## Abcb8 – Mitochondrial potassium channel ATP-binding subunit, Mus musculus

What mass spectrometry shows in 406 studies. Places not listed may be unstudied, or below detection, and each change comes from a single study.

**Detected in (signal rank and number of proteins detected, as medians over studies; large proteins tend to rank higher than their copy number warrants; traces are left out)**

• right ventricle  rank 650 of 4800 (4 studies, 430 to 910)
• left ventricle  rank 640 of 4700 (6 studies, 470 to 1000)
• cardiomyocytes  rank 440 of 1800 (3 studies, 340 to 710)
• skeletal muscle fibers  rank 370 of 1200 (2 studies, 180 to 550)
• right atrium  rank 820 of 5500 (2 studies, 680 to 960)
• left atrium  rank 820 of 5300 (2 studies, 690 to 940)
• heart infarct border zone  rank 620 of 2900 (1 study)
• heart left ventricle  rank 590 of 2500 (8 studies, middle half 440 to 670)
• heart  rank 750 of 3500 (34 studies, middle half 590 to 950)
• glomerulus  rank 950 of 4200 (3 studies, 220 to 2100)
• gastric epithelial cells  rank 970 of 4400 (1 study)
• NSC-34 cells  rank 1200 of 6300 (1 study)
• thalamus  rank 1400 of 8800 (1 study)
• primary neurons  rank 1500 of 9200 (1 study)
• kidney tubules  rank 1200 of 6100 (2 studies, 1200 to 1300)
• brown adipose tissue  rank 1000 of 3800 (12 studies, middle half 780 to 1200)
• N9 microglia  rank 1400 of 6300 (1 study)
• adipose tissue  rank 1400 of 6500 (1 study)
• dentate gyrus  rank 1200 of 4700 (1 study)
• diaphragm  rank 1400 of 6100 (1 study)
• MEF cells  rank 1300 of 5100 (1 study)
• spinal cord macrophages  rank 1700 of 8400 (1 study)
• triceps brachii muscle  rank 860 of 2000 (1 study)
• forebrain  rank 1700 of 7600 (1 study)
• skeletal muscle  rank 1100 of 3300 (13 studies, middle half 840 to 2100)
• kidney  rank 1400 of 5200 (23 studies, middle half 1100 to 1600)
• gastrocnemius muscle  rank 1200 of 3800 (4 studies, 980 to 1800)
• soleus muscle  rank 1400 of 4800 (5 studies, 860 to 1600)
• thoracic aorta  rank 1800 of 7900 (1 study)
• colon epithelium (Mus musculus with Citrobacter rodentium)  rank 1600 of 6300 (1 study)
• colon epithelial cells  rank 1700 of 5800 (4 studies, 1500 to 2800)
• intestinal epithelial cells  rank 2000 of 7300 (1 study)
• striatum  rank 2000 of 6100 (6 studies, 950 to 2700)
• brain  rank 1900 of 5800 (30 studies, middle half 1600 to 2500)
• muscle-tendon junction  rank 1500 of 3400 (1 study)
• tibialis anterior muscle  rank 1300 of 2500 (2 studies, 1100 to 1500)
• hepatocytes  rank 2200 of 7100 (2 studies)
• proximal colon  rank 2100 of 5900 (1 study)
• intestinal organoids  rank 2000 of 5300 (2 studies, 1900 to 2000)
• stomach  rank 2400 of 7700 (3 studies, 2100 to 4600)
• muscle  rank 1700 of 3500 (2 studies, 940 to 2400)
• distal colon  rank 2200 of 6000 (1 study)
• hypothalamus  rank 2200 of 6300 (5 studies, 780 to 2900)
• brain endothelial cells  rank 2000 of 4900 (4 studies, 1500 to 2200)
• quadriceps muscle  rank 1800 of 4000 (3 studies, 1100 to 1900)
• aorta  rank 1800 of 4200 (2 studies, 1200 to 2400)
• sperm  rank 2000 of 4600 (2 studies, 1400 to 2500)
• small intestine  rank 2400 of 6900 (1 study)
• cortical astrocytes  rank 2400 of 6500 (1 study)
• ventral tegmental area  rank 1700 of 3200 (1 study)
• tendon  rank 1800 of 3600 (1 study)
• cerebral cortex  rank 2500 of 6500 (8 studies, middle half 1900 to 2700)
• ileum  rank 2400 of 6100 (1 study)
• intestine  rank 2400 of 6000 (4 studies, 1300 to 4800)
• corpus callosum  rank 2200 of 5100 (2 studies, 1700 to 2700)
• prefrontal cortex  rank 2400 of 6200 (3 studies, 2300 to 2600)
• mini-oocytes  rank 2400 of 6000 (1 study)
• jejunum  rank 2800 of 7600 (2 studies, 1800 to 3700)
• bEnd.3 cells  rank 2300 of 5300 (2 studies, 1300 to 3300)
• Th17 cells  rank 2500 of 6000 (1 study)
• hippocampus  rank 2300 of 5000 (28 studies, middle half 1800 to 2600)
• cortex  rank 2400 of 5400 (2 studies, 2300 to 2500)
• cerebellum  rank 2500 of 6000 (7 studies, 1900 to 3400)
• late 2-cell embryo  rank 2400 of 5200 (2 studies, 2100 to 2700)
• late 1-cell embryo  rank 2400 of 5200 (2 studies, 2200 to 2700)
• microglia  rank 3100 of 8500 (2 studies, 1800 to 4500)
• small intestine epithelium  rank 2400 of 4900 (1 study)
• liver  rank 2500 of 5300 (63 studies, middle half 2000 to 2800)
• full-grown oocytes  rank 2200 of 4200 (1 study)
• CD8+ T cells  rank 2800 of 6600 (3 studies, 800 to 3500)
• colon  rank 2900 of 6800 (4 studies, 1100 to 5000)
• frontal cortex  rank 2600 of 5400 (2 studies, 2400 to 2700)
• MII oocytes  rank 2600 of 5200 (2 studies, 2400 to 2800)
• round spermatids  rank 2800 of 6100 (2 studies, 2400 to 3300)
• subcutaneous adipose tissue  rank 3400 of 8700 (1 study)
• IMG microglial cells  rank 3200 of 7700 (2 studies, 2800 to 3700)
• olfactory bulb  rank 2700 of 5200 (2 studies, 2400 to 2900)
• kidney glomerulus  rank 3500 of 8800 (1 study)
• Y1 cells  rank 2200 of 3400 (1 study)
• hippocampal CA pyramidal cell layer  rank 2300 of 3800 (1 study)
• MH22a cells  rank 3000 of 6300 (1 study)
• osteoclasts  rank 2200 of 3500 (1 study)
• dentate gyrus granule cell layer  rank 2400 of 3700 (1 study)
• activated CD4+ T cells  rank 2800 of 4800 (1 study)
• testis  rank 3300 of 6600 (6 studies, 590 to 6600)
• cultured hippocampal neurons  rank 2700 of 4400 (1 study)
• ML-1 cells  rank 3500 of 7000 (1 study)
• visceral adipose tissue  rank 3900 of 8700 (1 study)
• dorsal root ganglion  rank 3700 of 7900 (3 studies, 3600 to 4100)
• Neuro-2a cells  rank 3600 of 7200 (2 studies, 3300 to 3800)
• cortical neurons  rank 3500 of 6900 (3 studies, 2200 to 3700)
• alveolar type 2 cells  rank 2600 of 3700 (1 study)
• retina  rank 3500 of 6700 (4 studies, 2900 to 4600)
• spermatogonia  rank 3600 of 7300 (1 study)
• large intestine  rank 3700 of 7300 (1 study)
• hepatoma cells  rank 4000 of 8600 (1 study)
• spinal cord stem cell cultures  rank 3900 of 7700 (1 study)
• embryonic stem cells  rank 3300 of 5500 (2 studies, 2600 to 3900)
• preosteoclasts  rank 3300 of 5600 (1 study)
• hippocampal neurons  rank 3800 of 7300 (2 studies, 3500 to 4100)
• cardiac outflow tract  rank 3600 of 6200 (1 study)
• B16 cells  rank 3400 of 5600 (1 study)
• hematopoietic progenitor cells  rank 3700 of 6600 (1 study)
• naive CD4+ T cells  rank 3100 of 4500 (1 study)
• B16-F10 cells  rank 4000 of 7400 (1 study)
• sciatic nerve  rank 3900 of 7000 (3 studies, 1000 to 4700)
• forebrain excitatory neurons  rank 3200 of 4700 (1 study)
• lung adenocarcinoma cells  rank 3500 of 5500 (1 study)
• cancer-associated fibroblasts  rank 3500 of 5500 (1 study)
• gonadal white adipocytes  rank 4100 of 7600 (1 study)
• lung tumor  rank 3500 of 5500 (1 study)
• LM3 cells  rank 3600 of 5800 (1 study)
• colon (Mus musculus with Citrobacter rodentium)  rank 3300 of 4700 (1 study)
• spermatocytes  rank 4000 of 7000 (1 study)
• immortalized macrophages  rank 3400 of 4900 (1 study)
• pancreatic cancer organoids  rank 3400 of 5100 (1 study)
• fibroblasts  rank 4300 of 7900 (1 study)
• MIN6 cells  rank 4400 of 8300 (1 study)
• mammary xenograft tumor (Homo sapiens with Mus musculus)  rank 4400 of 8100 (1 study)
• Th2 cells  rank 4100 of 7200 (2 studies, 3500 to 4700)
• cortical neurons (Mus musculus with West Nile virus)  rank 3400 of 4800 (1 study)
• posterior presomitic mesoderm  rank 4200 of 7400 (1 study)
• astrocytes  rank 4100 of 6800 (2 studies, 3000 to 5100)
• BMA3.1A7 cells  rank 3700 of 5500 (1 study)
• lung  rank 4500 of 8200 (6 studies, 1700 to 5600)
• ovary  rank 4200 of 6900 (2 studies, 3600 to 4700)
• splenic red pulp macrophages  rank 4000 of 6400 (1 study)
• bone marrow-derived macrophages  rank 4500 of 8000 (2 studies, 3500 to 5500)
• RAW264.7 cells  rank 4000 of 6200 (1 study)
• BV-2 cells  rank 4200 of 7100 (2 studies, 3400 to 5100)
• mIMCD3 cells  rank 3800 of 5500 (1 study)
• gonadal adipose tissue  rank 4100 of 6400 (1 study)
• glomeruli  rank 5100 of 9700 (1 study)
• subcutaneous white adipose tissue  rank 4100 of 6100 (3 studies, 3300 to 4200)
• immortalized bone marrow-derived macrophages  rank 4200 of 6300 (1 study)
• podocytes  rank 4600 of 7400 (1 study)
• anterior presomitic mesoderm  rank 4700 of 7500 (1 study)
• NIH-3T3 cells  rank 4500 of 6800 (1 study)
• embryonic fibroblasts  rank 5000 of 8300 (2 studies, 4500 to 5500)
• lymph node T cells  rank 4700 of 7000 (1 study)
• peritoneal macrophages  rank 4600 of 6800 (1 study)
• thymus  rank 5100 of 7900 (2 studies, 4900 to 5400)
• blood progenitor cells  rank 5200 of 8300 (1 study)
• CD4+ T cells  rank 4900 of 7200 (4 studies, 4600 to 5000)
• pancreas  rank 5200 of 7900 (1 study)
• spleen  rank 5800 of 8600 (3 studies, 5300 to 6200)

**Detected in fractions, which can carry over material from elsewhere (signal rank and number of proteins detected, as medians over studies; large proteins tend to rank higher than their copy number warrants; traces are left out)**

• heart, integral membranes  rank 140 of 1100 (1 study)
• striatum, synaptic membranes  rank 260 of 3000 (1 study)
• heart, membranes  rank 360 of 3800 (2 studies, 320 to 410)
• hippocampus, synaptic membranes  rank 340 of 2900 (1 study)
• skeletal muscle, integral membranes  rank 220 of 1100 (1 study)
• cerebellum, synaptic membranes  rank 390 of 3000 (1 study)
• brown adipose tissue, mitochondria  rank 290 of 1500 (3 studies, 260 to 390)
• striatum, synaptic mitochondria  rank 250 of 1000 (1 study)
• heart, mitochondria  rank 310 of 1300 (8 studies, middle half 260 to 350)
• prefrontal cortex, synaptic membranes  rank 480 of 3100 (1 study)
• heart left ventricle, soluble fraction  rank 550 of 3800 (1 study)
• kidney, integral membranes  rank 370 of 1700 (1 study)
• skeletal muscle, mitochondria  rank 300 of 1000 (1 study)
• kidney, mitochondria  rank 400 of 1600 (1 study)
• kidney tubular epithelial cells, mitochondria  rank 400 of 1400 (1 study)
• heart, decellularized extracellular matrix  rank 590 of 2600 (1 study)
• hippocampus, autophagic vesicles  rank 490 of 1800 (1 study)
• brown adipocytes, mitochondria  rank 660 of 3200 (1 study)
• brain, membranes  rank 730 of 3900 (3 studies, 590 to 1200)
• intestine, integral membranes  rank 540 of 1900 (1 study)
• brain, mitochondria  rank 620 of 2500 (2 studies, 420 to 830)
• kidney, extracted fraction  rank 630 of 2300 (1 study)
• striatum, synaptosomes  rank 1300 of 7800 (1 study)
• spinal cord, insoluble fraction  rank 960 of 3800 (1 study)
• cerebral cortex, synaptosomes  rank 1100 of 4800 (1 study)
• gastrocnemius muscle, soluble fraction  rank 1100 of 4300 (1 study)
• hippocampus, synaptosomes  rank 1500 of 5000 (3 studies, 1300 to 2200)
• bone marrow, membranes  rank 2400 of 8900 (1 study)

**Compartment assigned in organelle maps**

• mitochondrion  cortical neurons, primary neurons, liver, E14TG2a cells

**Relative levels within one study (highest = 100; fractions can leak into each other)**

• heart mitochondria 100, brown adipose tissue mitochondria 74, kidney mitochondria 60, liver mitochondria 22
• kidney 100, brain 84, liver 42
• kidney 100, spleen 1
• kidney 100, brain 90, liver 48
• heart 100, stomach 42, brain 41, skeletal muscle 41, down to lung 11
• dorsal spinal cord 100, dorsal root ganglion 51, sciatic nerve 40, paw skin 22
• fractions of 4T1 cells: 2800 g pellet 100, blebbisomes 83, motile vesicles 48, large extracellular vesicles 25, down to small extracellular vesicles 19

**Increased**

• primary B cells from mouse lymph nodes, activated in culture | LPS + IL-4 stimulation vs naive | 2.2x (n=3)
• B cells purified from lymph nodes of adult C57BL/6 mice | anti-IgM + anti-CD40 (40 h) vs naive | 1.5x (n=3)
• B cells purified from lymph nodes of adult C57BL/6 mice | anti-IgM + anti-CD40 + IL-4 (40 h) vs naive | 1.7x (n=3)
• brain of C57BL/6J mice | 4 weeks vs 1 week of age | 2.4x (n=9)
• 46C mouse embryonic stem cells | 2i + LIF medium vs serum + LIF medium | 1.7x (n=2)
• mouse EPP2 pancreatic cancer cells with doxycycline-induced Cas9 | 50 nM rapamycin (40 h) vs DMSO in Ctu1 knockout cells | 1.6x (n=5)
• kidney of C57BL/6J mice | 4 weeks vs 1 week of age | 2.5x (n=10)
• liver of adult male C57BL/6J mice | high-fat diet vs normal chow diet | 1.7x (n=2)
• liver of female Lal-/- (lysosomal acid lipase-deficient) mice | lanifibranor (30 mg/kg, 21 days) vs vehicle | 2.5x (n=4)
• liver of mice | liver-specific Lonp1 knockout vs wild type | 2.3x (n=3)
• cytoplasmic fraction of livers from 3-month-old C57BL/6 mice | p62 T352A knock-in vs p62 wild type, both with hepatocyte Atg7 knockout | 1.9x
• CD11b-positive microglia isolated from cerebrum of mice | APP NL-G-F knock-in vs wild type, 12 months old | 1.6x (n=3)
• acutely isolated (CD11b MACS) microglia from mice | Cln3Δex7/8 homozygous vs control, at 12 months of age | 1.8x (n=4)
• sorted blood reticulocytes of mice | Ube2h conditional knockout (Vav1-Cre) vs wild type | 1.4x (n=3)
• sorted male germ cells from mouse testis | zygotene vs leptotene spermatocytes | 1.5x (n=3)
• subcutaneous white adipose tissue of male C57BL/6J mice | cold (5 °C) vs thermoneutral (30 °C), 3 weeks | 3.3x (n=5)

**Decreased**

• splenic follicular B cells from mice, sorted and activated in culture with anti-IgM and IL-4 for 24 h | Myc knockout vs control | 2.2x (n=3)
• EpCAM+ colonic epithelial cells sorted from distal colon of C57BL/6 mice | wild-type C. rodentium-attached cells (6 dpi) vs uninfected | 1.5x (n=3)
• EpCAM+ colonic epithelial cells sorted from distal colon of C57BL/6 mice | CRM12 C. rodentium-attached cells (6 dpi) vs uninfected | 1.4x (n=3)
• in vitro activated cytotoxic T lymphocytes from mouse, maintained in IL-2 | Usp30 knockout vs wild type, both restimulated with anti-CD3 for 4.5 h | 1.8x (n=4)
• in vitro activated cytotoxic T lymphocytes from mouse, maintained in IL-2 | Usp30 knockout vs wild type, both restimulated with anti-CD3 for 4.5 h plus cycloheximide | 2.3x (n=4)
• ultrapure mitochondria isolated from hearts of 17-week-old mice | Ssbp1 knockout vs control | 1.5x (n=5)
• heart tissue of mice | heterozygous Chchd10 mutant knock-in vs wild type | 2.5x (n=4)
• Percoll-purified mitochondria from hearts of mice | Mterf4 knockout vs control | 1.7x (n=4)
• Percoll-purified mitochondria from hearts of mice | Lrpprc knockout vs control | 1.8x (n=3)
• hearts of mice | AAV wild-type Rbm20 vs PBS, in wild-type mice | 1.6x (n=4)
• NP-40 soluble fraction of left ventricles of 14-17 week old mice | Rbm20 P635L knock-in vs wild type | 1.5x (n=6)
• cytoplasmic fraction of livers from 3-month-old C57BL/6 mice | hepatocyte-specific Atg7 knockout vs control | 1.6x
• outer nuclear layer of retinas from 2.5-month-old mice | rod-specific Vhl knockout vs control | 3.1x (n=6)
• right ventricle of mice | Pkp2 conditional knockout vs control | 1.7x (n=5)
• testes of adult mice | Mov10l1 conditional knockout vs littermate control | 1.7x (n=5)
• in vitro polarised CD4+ T cells from spleen and lymph nodes of mice | HDAC1 knockout vs wild type, under classical Th2 polarisation | 1.3x (n=4)
• visceral white adipose tissue of adult male C57BL/6 mice | high-fat diet vs control diet | 1.8x (n=6)

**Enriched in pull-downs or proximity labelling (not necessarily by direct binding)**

• streptavidin pull-downs of biotinylated proteins from isolated cortical blood vessels of adult mice with astrocyte-specific AAV expression | astrocyte TurboID endfoot pull-down vs tdTomato control pull-down, both LPS-injected | quantified only in TurboID LPS (n=3)
• streptavidin pull-downs of mitochondrial proximity-labeled proteins from dissociated kidney cells of healthy C57BL/6 mice | photocatalyst CAT-S labeling vs no-catalyst control | 3x (n=3)

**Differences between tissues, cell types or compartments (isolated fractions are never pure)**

• extracellular vesicles from mouse 4T1 breast cancer cells | MoVes vs small EVs | 2.9x higher (n=3)
• extracellular vesicles from mouse 4T1 breast cancer cells | MoVes vs large EVs | 1.7x higher (n=3)
• Mus musculus | isolated brain endothelial cells vs full brain tissue | 1.8x lower (n=4)
• Mus musculus | dorsal spinal cord vs dorsal root ganglia | 2x higher (n=6)
• Mus musculus nuclear extract | kidney vs liver, ZT10 | 3.1x higher (n=3)
• Mus musculus mitochondria | liver vs heart | 4.5x lower (n=5)
• Mus musculus | liver vs brain | 2x lower (n=2)
• Mus musculus | liver vs brain | 1.9x lower (n=2)
• Mus musculus | lung vs kidney | quantified only in kidney (n=3)
• Mus musculus | outer nuclear layer vs photoreceptor segments, in control mice | 1.7x lower (n=6)
• myosin-heavy-chain-immunolabeled, laser-microdissected skeletal muscle fibers from soleus and tibialis anterior of wild-type mice | type IIx vs type IIb fibers | 5.3x higher (n=13)